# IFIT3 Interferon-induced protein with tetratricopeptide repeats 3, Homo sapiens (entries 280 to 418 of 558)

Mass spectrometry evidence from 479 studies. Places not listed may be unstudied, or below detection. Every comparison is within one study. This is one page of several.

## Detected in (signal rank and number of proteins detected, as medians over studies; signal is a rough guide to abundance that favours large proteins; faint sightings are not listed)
• osteosarcoma cells  #4300 of 7100 (1 study)
• mobilized peripheral blood CD34+ cells  #4700 of 8300 (1 study)
• renal proximal tubular epithelial cells (Homo sapiens with BK polyomavirus)  #4200 of 6400 (1 study)
• renal proximal tubular epithelial cells  #4200 of 6400 (1 study)
• myocardium  #4100 of 6000 (1 study)
• EGI-1 cells  #4000 of 5800 (1 study)
• NB1 cells  #4300 of 6700 (1 study)
• KG-1 cells  #4100 of 6000 (1 study)
• cancer cell lines  #4400 of 6600 (1 study)
• SaOS-2 cells  #4600 of 7000 (1 study)
• pancreatic neuroendocrine neoplasm  #4700 of 7000 (1 study)
• colon organoids  #4600 of 6800 (1 study)
• pancreatic islets  #4700 of 6900 (1 study)
• Ramos cells  #4800 of 6800 (1 study)
• placenta barrier model  #4900 of 7000 (1 study)
• DLD-1 cells  #5500 of 8900 (3 studies, 1800 to 5800)
• PSN1 cells  #5500 of 8900 (1 study)
• T-ALL cells  #5200 of 7500 (1 study)
• leukemic stem/progenitor cells  #5400 of 7800 (1 study)
• SK-MEL-28 cells  #6500 of 11000 (1 study)
• embryonic stem cells  #6000 of 9000 (1 study)
• embryoid bodies  #6100 of 9000 (1 study)
• lymphoma cell lines  #6300 of 9100 (1 study)
• HEK293 cells  #7400 of 11000 (1 study)

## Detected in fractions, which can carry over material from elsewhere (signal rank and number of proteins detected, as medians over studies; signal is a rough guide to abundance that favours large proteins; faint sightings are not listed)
• fibroblasts, cytosol (Homo sapiens with Murine respirovirus)  #56 of 5900 (1 study)
• fibroblasts, organelles (Homo sapiens with Murine respirovirus)  #240 of 6700 (1 study)
• SiHa cells, cytoplasm  #380 of 2200 (1 study)
• fibroblasts, nucleus (Homo sapiens with Murine respirovirus)  #750 of 6600 (1 study)
• vascular smooth muscle cells, extracellular vesicles  #590 of 3900 (1 study)
• myotubes, culture medium  #530 of 2500 (1 study)
• virions (Human betaherpesvirus 5 with Homo sapiens)  #570 of 2800 (1 study)
• cerebral cortex, microvessels  #840 of 6100 (1 study)
• 16HBE14o- cells, microvesicles  #680 of 3800 (1 study)
• MDA-MB-231 cells, cytosol  #850 of 4200 (1 study)
• P493-6 cells, membranes  #720 of 2700 (1 study)
• MDA-MB-231 cells, culture medium  #760 of 2800 (2 studies, 660 to 870)
• 16HBE14o- cells, microvesicles (Homo sapiens with Mycobacteroides abscessus)  #1200 of 4500 (1 study)

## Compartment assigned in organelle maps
• dense cytosol  MRC-5 cells, fibroblasts
• cytosol  SGBS preadipocytes, THP-1 cells, CFBE41o- cells

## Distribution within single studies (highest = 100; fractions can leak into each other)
• upper aerodigestive tract cancer cell lines 100, pleura cancer cell lines 96, urinary tract cancer cells 68, central nervous system cancer cell lines 45, down to prostate cancer cell lines 9
• BT-549 cells 100, HCC1937 cells 84, HCC70 cells 63, HCC1187 cells 57, down to MCF7 cells 15
• HCC38 cells 100, MDA-MB-157 cells 74, BT-20 cells 27, SUM149PT cells 24, down to MCF7 cells 16
• MDA-MB-231 cells 100, HCC1937 cells 81, BT-549 cells 29, MDA-MB-468 cells 25, down to HCC2157 cells 17
• foreskin fibroblasts 100, induced pluripotent stem cells 10, embryoid bodies 8
• foreskin fibroblasts 100, embryonic stem cells 25, embryoid bodies 25
• foreskin fibroblasts 100, embryoid bodies 32, embryonic stem cells 28
• SK-MEL-3 cells 100, RPMI-7951 cells 36, SH-4 cells 30, SK-MEL-1 cells 11, down to G-361 cells 5
• COG-LL-356h cells 100, CCRF-SB cells 59, COG-LL-355h cells 28, COG-LL-394h cells 23, down to A3 cells 4
• SU.86.86 cells 100, TT cells 11
• HUVEC 100, induced pluripotent stem cells 18
• fractions of trophectoderm stem cells: whole 100, extracellular vesicles 34
• CAL-33 cells 100, HEK293T cells 20, Jurkat cells 9, SK-N-AS cells 9
• RPE1 cells 100, U2OS cells 13, HCT116 cells 9, HEK293T cells 5
• SNU-387 cells 100, HLF cells 14, PH5CH hepatocytes 12, HuH-6 cells 4, down to SNU-182 cells 1
• A431 cells 100, NCI-H1975 cells 89, SK-MEL-2 cells 32, LPS141 cells 13, down to BLM cells 8
• Panc 10.05 cells 100, SW1990 cells 45, PANC-1 cells 15, HPAC cells 14, down to MIA PaCa-2 cells 2
• SNU-387 cells 100, PH5CH-LTm cells 30, PH5CM-LTb1 cells 25, HLF cells 14, down to SNU-182 cells 1
• NCI-H1975 cells culture medium 100

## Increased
• gefitinib (48 h) vs untreated, both with control siRNA [human A431 epidermoid carcinoma cells]: 1.4× (n=3)
• NS1 G184R vs NS1 G184 virus (S103/I106 background) [human A549 cells]: 2.3× (n=6)
• NS1 G184R vs NS1 G184 virus (F103/M106 background) [human A549 cells]: 73× (n=6)
• NS1 G184R vs NS1 G184 virus (dsRNA-binding mutant, F103/M106 background) [human A549 cells]: 110× (n=6)
• IFNα (500 U/ml, 16 h) vs no IFNα, in V5-EGFP expressing cells [human A549 cells expressing doxycycline-induced V5-tagged proteins]: quantified only in EGFP IFN (n=3)
• interferon alpha (500 U/mL, 16 h) vs untreated, in eGFP-expressing cells [human A549 cells with doxycycline-induced expression of a V5-tagged protein]: quantified only in eGFP IFN (n=3)
• influenza A virus infection (18 h) vs mock [human A549 cells]: 23× (n=3)
• wild-type IFN-beta 1x vs mock [human A549 lung epithelial cells carrying an ISG15-promoter Renilla reporter (AIR cells)]: 6.5× (n=3)
• wild-type IFN-beta 10x vs mock [human A549 lung epithelial cells carrying an ISG15-promoter Renilla reporter (AIR cells)]: 58× (n=3)
• IFN-beta deltaS13 1x vs mock [human A549 lung epithelial cells carrying an ISG15-promoter Renilla reporter (AIR cells)]: 39× (n=3)
• IFN-beta deltaS13 10x vs mock [human A549 lung epithelial cells carrying an ISG15-promoter Renilla reporter (AIR cells)]: 140× (n=3)
• IFN-beta deltaS13 vs wild-type IFN-beta, both at 1x dose [human A549 lung epithelial cells carrying an ISG15-promoter Renilla reporter (AIR cells)]: 6.1× (n=3)
• nsp15 H235A EndoU mutant vs wild-type SARS-CoV-2 (48 h) [human stem cell-derived lung alveolar type II epithelial cells]: 4.2× (n=3)
• nsp15 H235A EndoU mutant vs wild-type SARS-CoV-2 (72 h) [human stem cell-derived lung alveolar type II epithelial cells]: 7× (n=3)
• nsp15 K290A EndoU mutant vs wild-type SARS-CoV-2 (72 h) [human stem cell-derived lung alveolar type II epithelial cells]: 7.4× (n=3)
• TGS1 knockdown vs control shRNA [human acute myeloid leukaemia cells]: 3× (n=3)
• SARS-CoV-2 infection vs mock [primary human brain astrocytes cultured from healthy cortical tissue]: 1.8× (n=3)
• EBV infection (2 days) vs uninfected [primary B cells isolated from human peripheral blood and cultured]: 9× (n=3)
• EBV infection (4 days) vs uninfected [primary B cells isolated from human peripheral blood and cultured]: 9.7× (n=3)
• EBV infection (7 days) vs uninfected [primary B cells isolated from human peripheral blood and cultured]: 8.2× (n=3)
• EBV infection (14 days) vs uninfected [primary B cells isolated from human peripheral blood and cultured]: 5.8× (n=3)
• EBV infection (28 days) vs uninfected [primary B cells isolated from human peripheral blood and cultured]: 5.6× (n=3)
• chronic granulomatous disease vs healthy [purified blood neutrophil granulocytes from humans]: 4.3× (n=5)
• interferon gamma vs untreated [human blood outgrowth endothelial cells grown in culture]: 33× (n=3)
• KIF3A knockdown vs control siRNA [human BT-12 atypical teratoid/rhabdoid tumor cells]: 4.2× (n=4)
• BT-549 triple-negative breast cancer cells vs non-tumorigenic MCF-10A cells [human BT-549 breast cancer cells vs human MCF-10A breast epithelial cells]: 6.2× (n=9)
• RS-35d (20 µM, 24 h) vs DMSO vehicle [human BxPC-3 pancreatic ductal adenocarcinoma cells]: 38× (n=3)
• TNFa-mix vs untreated [human Caco-2 cells]: 31× (n=6)
• SARS-CoV-2 infection (24 h) vs mock [human Caco-2 cells]: 3.8× (n=3)
• SARS-CoV-2 infection (24 h) vs mock [human Calu-3 cells]: 1.6× (n=3)
• ancestral SARS-CoV-2 (3 days) vs UV-inactivated ancestral virus [human Calu-3 lung adenocarcinoma cells]: 4.6× (n=3)
• ancestral SARS-CoV-2 (3 days) vs not infected [human Calu-3 lung adenocarcinoma cells]: 4.5× (n=3)
• alpha variant SARS-CoV-2 (3 days) vs not infected [human Calu-3 lung adenocarcinoma cells]: 4.5× (n=3)
• ancestral SARS-CoV-2 (7 days) vs UV-inactivated ancestral virus [human Calu-3 lung adenocarcinoma cells]: 3.7× (n=3); this study has 2 more such comparisons
• interferon gamma vs untreated [cultured human cardiac endothelial cells]: 47× (n=3)
• 100 U interferon-beta vs vehicle at time point 6 [primary human CD4 T cells]: 15× (n=4)
• 1000 U interferon-beta vs vehicle at time point 6 [primary human CD4 T cells]: 13× (n=4)
• 100 U interferon-beta vs vehicle at time point 7 [primary human CD4 T cells]: quantified only in 100U t7 (n=4)
• 1000 U interferon-beta vs vehicle at time point 7 [primary human CD4 T cells]: quantified only in 1000U t7 (n=4)
• interferon gamma (600 ng/ml, 48 h) vs DMSO vehicle control [colorectal cancer patient-derived organoid cells expanded in culture]: 8.2× (n=3)
• Torin vs DMSO [cultured human cells (FamC set)]: 1.4× (n=4)
• Torin plus ATR inhibitor vs Torin alone [cultured human cells (FamB set)]: 1.4× (n=4)
• STM METTL3 inhibitor vs DMSO [secreted proteins in conditioned medium of cultured human cells]: 1.8× (n=4)
• STM METTL3 inhibitor vs DMSO [cultured human cells]: 1.6× (n=4)
• LIN28B siRNA vs non-targeting control siRNA [human Daoy medulloblastoma cells]: 1.8× (n=3)
• Sendai virus infection vs uninfected [subcellular fractions of human fibroblast cells]: 3.9× (n=3)
• Sendai virus (4 h) vs uninfected [human fibroblast cells]: 2.7× (n=2)
• Sendai virus (6 h) vs uninfected [human fibroblast cells]: 7.7× (n=2)
• Sendai virus (8 h) vs uninfected [human fibroblast cells]: 14× (n=2)
• HSV-1 infection 36 h vs 0 h [human gingival fibroblasts cultured in vitro]: 22× (n=3)
• HSV-1 infection 48 h vs 0 h [human gingival fibroblasts cultured in vitro]: 24× (n=3)
• HSV-1 infection 72 h vs 0 h [human gingival fibroblasts cultured in vitro]: 22× (n=3)
• YRDC knockdown vs control knockdown, both in high threonine medium [human GSC456 glioblastoma stem cells]: 1.8× (n=4)
• IL-1β vs vehicle control [human HaCaT keratinocyte cell pellets]: 5.4× (n=5)
• USP18 knockout vs wild type, both treated with IFN [human HAP1 cells]: 32× (n=3)
• IFNγ vs untreated [human HAP1 wild-type cells]: 1.8× (n=3)
• HCMV infection (48 h) vs mock, in wild-type cells [human HFF-1 foreskin fibroblasts]: 69× (n=4)
• HCMV infection (72 h) vs mock, in wild-type cells [human HFF-1 foreskin fibroblasts]: 33× (n=4)
• HCMV infection (48 h) vs mock, in ZAP knockout cells [human HFF-1 foreskin fibroblasts]: 78× (n=4)
• HCMV infection (72 h) vs mock, in ZAP knockout cells [human HFF-1 foreskin fibroblasts]: 41× (n=4)
• MVA infection (12 h) vs mock-infected [human HFFF-TERT telomerase-immortalised foreskin fibroblasts]: 1.7× (n=2)
• MVA infection (18 h) vs mock-infected [human HFFF-TERT telomerase-immortalised foreskin fibroblasts]: 2× (n=2)
• MVA infection with cytosine arabinoside (18 h) vs mock-infected [human HFFF-TERT telomerase-immortalised foreskin fibroblasts]: 9.6× (n=2)
• heat-inactivated MVA (18 h) vs mock-infected [human HFFF-TERT telomerase-immortalised foreskin fibroblasts]: 28× (n=2)
• Torin2 (24 h) vs DMSO [human HMC3 microglial cells]: 5.3× (n=3)
• LYN knockout vs wild type [secreted proteins in serum-free conditioned medium of human HS-5 bone marrow stromal cells]: quantified only in LYN KO (n=3)
• 25 µM mitragynine (24 h) vs DMSO vehicle [human HT-29 colorectal adenocarcinoma cells]: 2.3× (n=5)
• 50 µM mitragynine (24 h) vs DMSO vehicle [human HT-29 colorectal adenocarcinoma cells]: 2.8× (n=5)
• interferon gamma vs untreated [cultured human umbilical vein endothelial cells]: 29× (n=3)
• day 7 vs day 0 of differentiation [human imBMEP-A immortalized bone marrow erythroid progenitor cells]: quantified only in Day 7 (n=8)
• replicative senescence vs proliferative cells [human IMR90 lung fibroblasts]: 1.9× (n=4)
• TNFα and IL-1β stimulation (7 days) vs unstimulated [small extracellular vesicles from the supernatant of human iPSC-derived astrocytes]: 46× (n=5)
• TNFα and IL-1β stimulation (14 days) vs unstimulated [small extracellular vesicles from the supernatant of human iPSC-derived astrocytes]: quantified only in TNFα+IL-1β D14 (n=5)
• day 17 of differentiation vs day 0 [human induced pluripotent stem cells differentiated into keratinocytes in culture]: quantified only in Day 17 (n=5)
• passage 0 vs day 17 of differentiation [human induced pluripotent stem cells differentiated into keratinocytes in culture]: 5.6× (n=5)
• IFNγ plus LPS (48 h) vs untreated [macrophages differentiated from human induced pluripotent stem cells]: 20× (n=3)
• IFNγ plus LPS vs IL-4 (48 h) [macrophages differentiated from human induced pluripotent stem cells]: quantified only in M1 IFNγ+LPS (n=3)
• LPS (6 h) vs unstimulated [human iPSC-derived macrophages (KOLF2 line) differentiated in culture]: 4.4× (n=3)
• LPS (24 h) vs unstimulated [human iPSC-derived macrophages (KOLF2 line) differentiated in culture]: 3.2× (n=3)
• LPS (100 ng/ml, 24 h) vs untreated [human iPSC-derived microglia from healthy control lines]: 23× (n=2, technical repeats)
• basal-out suspension culture vs Matrigel culture, both in differentiation medium for 6 days [human jejunal enteroids derived from adult stem cells]: 5.9× (n=4)